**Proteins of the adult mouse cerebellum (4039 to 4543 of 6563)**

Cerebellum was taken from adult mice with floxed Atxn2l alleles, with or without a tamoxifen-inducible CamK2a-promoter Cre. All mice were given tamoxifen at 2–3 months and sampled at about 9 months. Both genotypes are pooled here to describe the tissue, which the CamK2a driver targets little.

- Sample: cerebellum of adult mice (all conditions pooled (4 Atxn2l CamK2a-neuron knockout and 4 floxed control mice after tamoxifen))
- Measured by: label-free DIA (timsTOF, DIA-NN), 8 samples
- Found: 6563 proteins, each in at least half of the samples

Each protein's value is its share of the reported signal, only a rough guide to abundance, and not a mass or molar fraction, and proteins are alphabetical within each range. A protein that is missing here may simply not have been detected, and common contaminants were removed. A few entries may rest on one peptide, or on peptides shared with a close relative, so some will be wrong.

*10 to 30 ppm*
ABCB9; ABCC8; ABHD17B; ACOT8; ACOX1; ACVR1; ADAR; ADAT2; ADCY3; AFAP1.
AHDC1; AHSG; AK5; AKAP8L; AKTIP; ALDH3B1; AMFR; ANAPC1; ANAPC7; ANKHD1.
ANKIB1; ANKRD17; ANKRD34A; ANKRD34B; ANKRD44; ANO10; ANO6; AP3B1; APLP1; AQR.
ARAP1; ARFRP1; ARHGAP17; ARHGAP20; ARHGEF17; ARL14EP; ARL6IP4; ARMH3; ATG4B; ATP12A.
ATRNL1; BAG2; BASP1; BBS1; BCKDK; BCS1L; BEGAIN; BEND6; BICD1; BMERB1.
BRD8; BRINP1; BRIX1; C11orf96; C17orf75; C20orf27; C2orf72; C3orf18; CA10; CA3.
CACNA1B; CACNA1E; CACNB2; CADM1; CASD1; CAVIN3; CBLL1; CC127 protein (Ccdc127) from Chionis minor; CCDC32; CCDC85A.
CCDC86; CCDC92B; CDC23; CDH22; CDYL2; CEP135; CFI; CGNL1; CHEK1; CLASRP.
CLCN6; CLEC16A; CMC2; CNNM2; CNOT11; CNOT2; COG1; COG5; COL12A1; COL1A1.
COL6A2; COMMD1; COMMD4; COPS7B; CPD; CPSF4; CRH; CROCC; CSNK1E; CSNK1G3.
CSPG4; CSTF1; CSTF2T; CTDSPL2; CTIF; CXXC1; DAP3; DAXX; DCN; DDX3Y.
DENND1A; DHRS7; DHRS7B; DIDO1; DIMT1; DIPK1B; DIS3; DIS3L2; DMAC2; DNAAF10.
DNAJC10; DNAJC19; DNAJC2; DNAJC27; DNAJC9; DNAL4; DOC2B; DPP8; DZIP3; EEPD1.
EIF2D; EIF3K; EIF6; ELAPOR2; ELP2; EN2; ENPP5; ERBIN; ERLEC1; ERLIN1.
EVI5; EXOSC1; F2; FAF2; Protein FAM171B isoform X2 (FAM171B) from Erinaceus europaeus; F172A regulator (Fam172a) from Pygoscelis papua; Family with sequence similarity 184 member Ab (FAM184A) from Gadus morhua; Family with sequence similarity 184, member B (FAM184B) from Nothobranchius pienaari; Family with sequence similarity 210 member A (FAM210A) from Pelodiscus sinensis; FAR1.
FBXL15; FBXL20; FBXO28; FBXO42; FKBP15; FOXK1; FRY; GALK1; GALM; GALNT16.
GDA; GDF10; GET4; GFOD1; GHITM; GID4; GJB1; GNB3; GNE; GOSR2.
GPAM; GPSM2; GPT2; GRK5; GRM7; GRSF1; GTF2H1; GTF3C1; GTF3C2; GTF3C3.
GTPBP4; GUCY1A1; GUF1; HACE1; HAX1; HDDC3; HEXA; HM13; HSPB1; IBA57.
ICA1; IFT81; IGHV1-45; IGSF11; INF2; INPP4B; IQCB1; JAGN1; KALRN; KANSL3.
KAT5; KAT7; KBTBD3; KCNB1; KCNH7; KCNJ6; KCTD21; KCTD4; KIT; KLF13.
KLHL22; KLHL3; KYAT3; LAMA5; LAMTOR5; LANCL3; LGMN; LINGO3; LMCD1; LMTK3.
LPAR1; LPIN2; LRCH1; LRRC49; LRRFIP1; LRSAM1; LUM; LUZP2; MAGED2; MAK16.
MAP3K10; MAP3K13; MAP4K2; MAP4K5; MAP7; MAPKAPK2; MBLAC2; MBNL1; MDGA2; MED15.
MED20; MED21; MED29; MED30; MEN1; MEPCE; MFN1; MFSD6; MIB1; MICOS13.
MKLN1; MLLT11; MLLT6; MLYCD; MOGS; MORC2; MPZ; MRPL11; MRPL13; MRPL14.
MRPL2; MRPL22; MRPL49; MRPS21; MRPS22; MRPS35; MRPS9; MRTO4; MTA3; MTM1.
MTMR12; MTMR6; MUL1; MYL6B; MZT1; NAB1; NABP2; NACAD; NASP; NAV1.
NCOA1; NCOA7; NELFCD; NELFE; NELL2; NENF; NETO2; NFAT5; NFYB; NLGN1.
NMNAT1; NOP14; NPR2; NR2C2; NRGN; NTMT1; NUAK1; NUDCD1; NUDCD3; NUP188.
NUP37; ODF2; OPHN1; OSBPL10; PANK2; PARN; PATL1; PCDH7; PCDH9; PCNP.
PCSK1; PCSK2; PCYT1A; PDCD4; PDPK1; PEX19; PHF10; PHF2; PHF20L1; PIANP.
PIP5K1A; PIR; PITPNM2; PKN1; PKN2; PLA2G6; PLD2; PLEKHA7; PLEKHO2; PLIN3.
PLXNA2; PLXNA3; PNCK; POLR2D; PPP2R2C; PPP3CC; PPP4C; PPT2; PPWD1; PRAG1.
PRKAB2; PRKACA; PRKACB; PRKRIP1; PRPH; PRRC2B; PTPN5; PTPRG; PUS7; PXK.
R3HDM2; RAB11FIP2; RAB33A; RAB9A; RAI1; RANBP6; RAP2C; RAPGEF1; RBM27; RBM5.
RBM7; RBMS1; RDH11; RELN; RIPOR1; RMC1; RMDN2; RMND1; RNF34; RPAP3.
RPE; RPF2; RPIA; RPL38; RPS28; RUNDC3B; RYR1; Protein S100 (S100a11) from Phodopus roborovskii; SAMHD1; SARDH.
SCAPER; SCPEP1; SDR39U1; SEC24B; SEMA6D; SEPHS2; SEPTIN10; SERAC1; SERF2; SERPINE2.
SEZ6L2; SGPL1; SH3PXD2A; SHC3; SHISA4; SHISA8; SHMT1; SHTN1; SIN3B; SIPA1L2.
SKIC3; SLC12A4; SLC25A16; SLC38A3; SLC39A10; SLC6A9; SLC9A7; SLITRK4; SMARCB1; SMARCD3.
SMDT1; SMG9; SMPD4; SNAP23; SNRPA; SNUPN; SNX14; SORD; SPCS1; SPRED2.
SRPK1; SSX2IP; ST18; STAU2; STRIP1; STT3A; STX3; SUMF2; SUMO1; SUN2.
SV2C; SVIL; SWAP70; SYF2; SYT5; TAF5L; TAOK3; TARS2; TARS3; TAX1BP1.
TBC1D17; TBC1D22B; TBC1D24; TBC1D5; TBK1; TENM2; TENM4; TFCP2; TGFBI; THOC5.
THSD7A; TIMP2; TLE3; TLNRD1; TM9SF4; TMCC3; Transmembrane protein 177 (TMEM177) from Nothobranchius rachovii; TOMM40L; TP53BP2; TPD52L1.
TRAF7; TRAK1; TRAPPC4; TRIR; TRMT10C; TRMU; TSC2; TSPYL4; TTC3; TTC9B.
TTL; TUBGCP4; UAP1L1; UBE3B; UBE3C; UBQLN4; ULK3; UNC45A; USE1; USF1.
USP10; VASP; VGF; VPS39; WAC; WASHC5; WDR59; WWC1; XKR7; XPR1.
YBX3; ZBTB14; ZBTB20; ZEB2; ZFAND3; ZFP28; ZMYND8; ZNF48; ZNF521; ZNF644.
ZNF787; ZNF830; ZNFX1; ZSCAN26; ZSWIM8.